# Brd8 – Bromodomain-containing protein 8, Mus musculus

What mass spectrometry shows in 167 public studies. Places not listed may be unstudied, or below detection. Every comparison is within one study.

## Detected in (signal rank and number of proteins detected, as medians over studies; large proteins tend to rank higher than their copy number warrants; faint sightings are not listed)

  primary neurons  no. 1900 of 9200 (1 study)
  spinal cord neural stem cells  no. 1800 of 5400 (1 study)
  round spermatids  no. 2200 of 6100 (2 studies, 1800 to 2600)
  embryo head  no. 2500 of 7400 (1 study)
  naive CD4+ T cells  no. 2000 of 4500 (1 study)
  cortical neurons (Mus musculus with West Nile virus)  no. 2400 of 4800 (1 study)
  E0771 cells  no. 2600 of 6000 (1 study)
  naive CD8+ T cells  no. 2400 of 4700 (2 studies, 2100 to 2800)
  colon epithelium (Mus musculus with Citrobacter rodentium)  no. 2900 of 6300 (1 study)
  spermatogonia  no. 3100 of 7300 (1 study)
  B cells  no. 3000 of 6800 (2 studies, 2700 to 3300)
  ML-1 cells  no. 3100 of 7000 (1 study)
  T cells  no. 2900 of 6100 (3 studies, 2400 to 5000)
  CD4+ T cells  no. 3100 of 7100 (5 studies, 2600 to 4500)
  spermatocytes  no. 3100 of 7000 (1 study)
  KP-1 cells  no. 2300 of 3600 (1 study)
  embryonic stem cells  no. 2900 of 5700 (15 studies, middle half 2700 to 3200)
  tenocytes  no. 3000 of 6200 (1 study)
  spleen B cells  no. 3000 of 5900 (2 studies, 2700 to 3200)
  blood progenitor cells  no. 3600 of 8300 (1 study)
  primary myoblasts  no. 3100 of 6000 (1 study)
  CGR8 cells  no. 3100 of 6000 (1 study)
  neocortex  no. 2900 of 5100 (1 study)
  activated B cells  no. 3600 of 7800 (2 studies, 3200 to 4000)
  Th2 cells  no. 3500 of 7200 (2 studies, 3300 to 3700)
  bone marrow-derived macrophages  no. 3700 of 7800 (3 studies, 3400 to 5100)
  blastocyst  no. 2700 of 4200 (1 study)
  lymph node T cells  no. 3500 of 7000 (1 study)
  astrocytes  no. 3500 of 6800 (2 studies, 2800 to 4100)
  microglia  no. 3400 of 6700 (4 studies, 2500 to 5100)
  thymus  no. 3800 of 7900 (2 studies, 3500 to 4000)
  bone marrow pro/pre-B cells  no. 2800 of 4200 (1 study)
  cortical neurons  no. 3200 of 5500 (3 studies, 2600 to 3400)
  γδT17 cells  no. 3400 of 6100 (1 study)
  testis  no. 3500 of 6600 (6 studies, 2500 to 4900)
  mini-oocytes  no. 3400 of 6000 (1 study)
  retina  no. 3600 of 6700 (4 studies, 3000 to 4900)
  MutuDC cells  no. 3600 of 6400 (1 study)
  pancreatic epithelial cells  no. 3300 of 5400 (1 study)
  pluripotent stem cells  no. 3900 of 7000 (1 study)
  Ba/F3 cells  no. 3200 of 4900 (1 study)
  natural killer cells  no. 3200 of 4600 (1 study)
  colon epithelial cells  no. 4100 of 7700 (1 study)
  CD8+ T cells  no. 3800 of 6800 (9 studies, middle half 3700 to 4500)
  neuroblastoma tumor  no. 4200 of 8200 (2 studies, 3200 to 5200)
  B16-F10 cells  no. 4000 of 7400 (1 study)
  mast cells  no. 3900 of 6600 (1 study)
  liver sinusoidal endothelial cells  no. 3800 of 6500 (1 study)
  heart  no. 3400 of 4900 (1 study)
  spinal cord stem cell cultures  no. 4200 of 7700 (1 study)
  activated CD4+ T cells  no. 3300 of 4800 (1 study)
  Neuro-2a cells  no. 4100 of 7200 (2 studies, 3300 to 4800)
  somites  no. 4200 of 7500 (1 study)
  striatum  no. 4500 of 8800 (1 study)
  head  no. 3700 of 5800 (1 study)
  MH22a cells  no. 3900 of 6300 (1 study)
  AML cells  no. 3700 of 5600 (1 study)
  MEF cells  no. 3500 of 5100 (1 study)
  activated splenocytes  no. 3500 of 5000 (1 study)
  Th17 cells  no. 3800 of 6000 (1 study)
  embryo  no. 3700 of 5700 (1 study)
  embryonic fibroblasts  no. 4200 of 7300 (8 studies, middle half 3500 to 4800)
  bone marrow inflammatory monocytes  no. 4000 of 6700 (1 study)
  cerebellum  no. 3900 of 6300 (2 studies, 3800 to 4100)
  MIN6 cells  no. 4600 of 8300 (1 study)
  glomerulus  no. 4100 of 6300 (1 study)
  anterior presomitic mesoderm  no. 4400 of 7500 (1 study)
  ovary  no. 4600 of 7900 (1 study)
  cerebral cortex  no. 4100 of 6300 (1 study)
  spleen  no. 4700 of 8100 (7 studies, 2900 to 5600)
  posterior presomitic mesoderm  no. 4500 of 7400 (1 study)
  glomeruli  no. 5200 of 9700 (1 study)
  hematopoietic progenitor cells  no. 4400 of 6600 (1 study)
  cytotoxic T cells  no. 4400 of 6600 (1 study)
  hepatoma cells  no. 5100 of 8600 (1 study)
  pancreatic islets  no. 5000 of 8500 (2 studies, 4400 to 5600)
  liver  no. 4900 of 7900 (5 studies, 2900 to 5200)
  pancreatic cancer cells  no. 4800 of 7100 (1 study)
  kidney  no. 5900 of 11000 (1 study)
  IMG microglial cells  no. 5100 of 7700 (2 studies, 5000 to 5300)
  podocytes  no. 5100 of 7400 (1 study)
  brain  no. 5900 of 9700 (2 studies, 5500 to 6200)
  lung  no. 5900 of 9400 (2 studies, 5700 to 6100)
  pancreas  no. 5500 of 7900 (1 study)

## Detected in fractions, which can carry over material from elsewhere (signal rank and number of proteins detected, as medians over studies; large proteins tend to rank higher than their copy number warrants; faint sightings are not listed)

  pachytene/diplotene/diakinesis spermatocytes, chromatin  no. 320 of 2000 (1 study)
  forebrain excitatory neurons, nucleus  no. 470 of 2100 (1 study)
  embryonic stem cells, nuclear extract  no. 700 of 3800 (1 study)
  embryonic stem cells, nucleus  no. 1000 of 4900 (2 studies, 770 to 1300)
  C2C12 cells, nucleus  no. 1400 of 5800 (1 study)

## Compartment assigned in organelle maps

  nuclear chromatin  E14TG2a cells
  chromatin  E14TG2a cells

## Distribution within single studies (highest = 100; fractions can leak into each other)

  fractions of neural stem cells: nucleus 100, whole 13, cytosol 5

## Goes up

  blastocysts from C57BL/6J female x PWK/PhJ male mice, cultured in vitro from 8-cell embryos vs full-grown oocytes of C57BL/6J female mice; blastocyst vs full-grown oocyte: quantified only in Blastocyst (n=2)
  single pre-implantation mouse embryos; FOXO inhibitor vs none, both under mTOR inhibitor for 2 days: 1.7x (n=5)
  mouse C3H10T1/2 cells; Acly shRNA knockdown vs control: 2x (n=3)
  CD8 T cells from spleen of mice; Ant2 knockout vs wild type: quantified only in Ant2 knockout (n=5)
  mouse embryonic fibroblasts and early iPSC colonies during reprogramming with Yamanaka factors; CYLD-deficient vs wild-type, day 4 of reprogramming: 1.7x (n=3)
  immortalized mouse embryonic fibroblasts; Lonp1 siRNA knockdown (48 h) vs non-targeting siRNA: quantified only in LONP1 KD (n=3)
  intestinal epithelial cells isolated from the colon of mice; wild-type Citrobacter rodentium infection vs uninfected: 1.6x (n=2)
  oocyte-like cells (mini-oocytes) induced in culture from mouse embryonic stem cells vs fully grown oocytes collected from ovaries of mice; 4F mini-oocytes (day 21) vs in vivo fully grown oocytes: 1.5x (n=3)
  sorted male germ cells from mouse testis; zygotene vs leptotene spermatocytes: 1.7x (n=3)
  sorted male germ cells from mouse testis; early pachytene vs zygotene spermatocytes: 1.6x (n=3)

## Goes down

  splenic CD23+ B cells from mice, purified and stimulated in vitro; TLR9 ligand added vs none, in wild-type B cells stimulated with anti-IgM and anti-CD40: 1.4x (n=4)
  splenic CD23+ B cells from mice, purified and stimulated in vitro; TLR9 ligand added vs none, in Rock1 knockout B cells stimulated with anti-IgM and anti-CD40: 1.4x (n=4)
  membrane fraction of bone marrow cells from INR leukemic mice co-cultured with bone marrow endothelial cells; Compound 27 Elovl1 inhibitor (7 days) vs vehicle: 3x (n=3)
  sorted CD45-intermediate B220-intermediate IgM-negative pro- and pre-B cell precursors from bone marrow of mice; leukemia with heterozygous mutant IL7R vs control pro/pre-B cells: 1.5x (n=3)
  mouse EPP2 pancreatic cancer cells with doxycycline-induced Cas9; Ctu1 knockout vs control, both with 50 nM rapamycin: 1.7x (n=5)
  mouse EPP2 pancreatic cancer cells with doxycycline-induced Cas9; 50 nM rapamycin (40 h) vs DMSO in Ctu1 knockout cells: 1.7x (n=5)
  mini-gut organoids grown from mouse Lgr5+ intestinal stem cells in Matrigel; differentiated enterocyte-like state (Wnt inhibition with IWP-2) vs crypt-like state (Wnt stimulation with CHIR99021): 2.4x (n=3)
  mini-gut organoids grown in Matrigel from mouse Lgr5+ intestinal stem cells; differentiated (Wnt inhibition, IWP-2) vs crypt-like (Wnt stimulation, CHIR99021): 2.3x (n=3)
  kidney of C57BL/6J mice; 4 weeks vs 1 week of age: 2.1x (n=10)
  mouse kidney medullary (KM) cells; ethanol vs untreated, in Bbs4 knockout cells: quantified only in Bbs4 KO untreated (n=3)
  cultured primary mouse mast cells; IgE, IL-4 and IL-33 vs untreated: 1.6x (n=4)
  primary hepatocytes isolated from liver of adult male C57BL/6NTac mice and 2D-cultured vs liver of adult male C57BL/6NTac mice; 24 h 2D culture of primary hepatocytes vs whole liver: 3.1x (n=8)
  sorted male germ cells from mouse testis; round spermatids vs late diplotene spermatocytes: 1.5x (n=3)
  testis of six-week-old male C57 mice; NHWD870 (4 mg/kg, 3 weeks) vs untreated: 1.4x (n=3)

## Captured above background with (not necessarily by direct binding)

  mitotic lysate pellet of metaphase-arrested mouse E14Tg2a embryonic stem cells; flow-sorted mitotic chromosomes vs mitotic lysate pellet: 4.9x (n=3)
  anti-FLAG pull-downs from hippocampal nuclear extracts of kainic acid-injected 6-week-old mice; NPAS4-FLAG-HA pull-down vs wild-type control pull-down: quantified only in NPAS4 bait (n=3)
  immunoprecipitates from liver nuclear extracts of mice; anti-PER2 immunoprecipitation vs IgG control, wild-type extract: quantified only in PER2 IP wild-type (n=2)

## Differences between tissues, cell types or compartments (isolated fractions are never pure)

  fractions of E14 mouse embryonic stem cells; nuclear extract vs cytosolic fraction: quantified only in Nuclear extract (n=2)
  Mus musculus; Lgr5-high cells vs Lgr5-low cells: 2x lower (n=12)
  mouse neural stem cells; nucleus vs whole cell input: 7.6x higher (n=4)
  mouse neural stem cells; nucleus vs cytosol: 19x higher (n=4)

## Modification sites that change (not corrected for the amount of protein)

  S268 phosphorylation (Q8R3B7): mouse Ba/F3 pro-B cells expressing JAK2; ruxolitinib and EPO vs EPO alone, wild-type JAK2: 2x lower (n=4)
  S268 phosphorylation (Q8R3B7): Erk1-knockout, Erk2-null mouse embryonic stem cells expressing analogue-sensitive Erk2 Q103A and inducible cRAF-ErT2; 4OHT induction of cRAF-ErT2 (2 h) vs non-induced, both with DMSO: 2.1x higher (n=3)
  S272 phosphorylation (Q8R3B7): Erk1-knockout, Erk2-null mouse embryonic stem cells expressing analogue-sensitive Erk2 Q103A and inducible cRAF-ErT2; 4OHT induction of cRAF-ErT2 (2 h) vs non-induced, both with DMSO: 2.1x higher (n=3)
  S284 phosphorylation (Q8R3B7): mouse 3T3-L1 adipocytes differentiated in culture; dexamethasone vs untreated, both insulin-stimulated: 1.8x higher (n=4)
  S284 phosphorylation (Q8R3B7): mouse Ba/F3 pro-B cells expressing JAK2; ruxolitinib and EPO vs EPO alone, wild-type JAK2: 1.7x lower (n=4)
  S456 phosphorylation (Q8R3B7): 3T3-L1 adipocytes differentiated in culture from fibroblasts; insulin stimulation vs no insulin, both untreated: 3.9x lower (n=4)
  S456 phosphorylation (Q8R3B7): mouse 3T3-L1 adipocytes differentiated in culture; LY2090314 (100 nM, 20 min) vs DMSO: quantified only in DMSO control (n=4)
  S456 phosphorylation (Q8R3B7): mouse 3T3-L1 adipocytes differentiated in culture; insulin (100 nM, 10 min) vs no insulin, in control cells: 2.8x lower (n=6)
  S456 phosphorylation (Q8R3B7): mouse 3T3-L1 adipocytes differentiated in culture; insulin (100 nM, 10 min) vs no insulin, in dexamethasone-treated cells: 2x lower (n=4)
  S456 phosphorylation (Q8R3B7): mouse 3T3-L1 adipocytes differentiated in culture; insulin (100 nM, 10 min) vs no insulin, in TNF-treated cells: 2.5x lower (n=4); this study has 6 more such comparisons
  S456 phosphorylation (Q8R3B7): mouse Ba/F3 cells expressing FLT3-ITD with the insertion in the juxtamembrane domain; quizartinib (24 h) vs untreated: 1.8x higher (n=4)
  S456 phosphorylation (Q8R3B7): ULK1/ULK2 double knockout mouse embryonic fibroblasts; HBSS starvation (1 h) vs fed DMEM, in ULK1-re-expressing cells: 1.8x higher (n=5)
  S617 phosphorylation (Q8R3B7): hippocampus of adult male C57BL/6N mice; pilocarpine-induced status epilepticus vs mock treatment, both 4 h after, diazepam given to both: 1.3x higher (n=4)
  S694 phosphorylation (Q8R3B7): mouse Ba/F3 pro-B cells expressing JAK2; EPO vs untreated, wild-type JAK2: quantified only in WT untreated (n=4)
  T264 phosphorylation (Q8R3B7): mouse Ba/F3 pro-B cells expressing JAK2; ruxolitinib and EPO vs EPO alone, wild-type JAK2: 1.8x lower (n=4)
  T264 phosphorylation (Q8R3B7): Erk1-knockout, Erk2-null mouse embryonic stem cells expressing analogue-sensitive Erk2 Q103A and inducible cRAF-ErT2; 4OHT induction of cRAF-ErT2 (2 h) vs non-induced, both with DMSO: 2x higher (n=3)
  T264 and/or S268 phosphorylation (Q8R3B7): mouse 3T3-L1 adipocytes differentiated in culture; insulin (100 nM, 10 min) vs no insulin, in control cells: 2.6x higher (n=6)
  T264 and/or S268 phosphorylation (Q8R3B7): mouse 3T3-L1 adipocytes differentiated in culture; insulin (100 nM, 10 min) vs no insulin, in dexamethasone-treated cells: 2.5x higher (n=4)
  T264 and/or S268 phosphorylation (Q8R3B7): mouse 3T3-L1 adipocytes differentiated in culture; insulin (100 nM, 10 min) vs no insulin, in TNF-treated cells: 1.9x higher (n=4)
  T264 and/or S268 phosphorylation (Q8R3B7): mouse 3T3-L1 adipocytes differentiated in culture; insulin (100 nM, 10 min) vs no insulin, in MPQ-treated cells: 3.1x higher (n=4); this study has 2 more such comparisons
  T91 phosphorylation (Q8R3B7): muscle bundles of mice; compound 258 (2 h) vs vehicle (2 h): 19x lower (n=5)